# rpb-4 (RNA Polymerase II (B) subunit), Caenorhabditis elegans

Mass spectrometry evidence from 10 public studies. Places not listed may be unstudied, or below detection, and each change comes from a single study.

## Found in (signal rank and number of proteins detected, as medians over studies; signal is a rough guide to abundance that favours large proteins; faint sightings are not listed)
- embryo	rank 1300 of 1900 (1 study)
- gonad	rank 1600 of 2500 (1 study)
- whole organism	rank 2300 of 4500 (3 studies, 2200 to 2700)
- whole body	rank 2400 of 4900 (2 studies, 2200 to 2500)
- whole animal	rank 2400 of 4100 (2 studies, 1500 to 3200)
- young adult	rank 3500 of 5400 (1 study)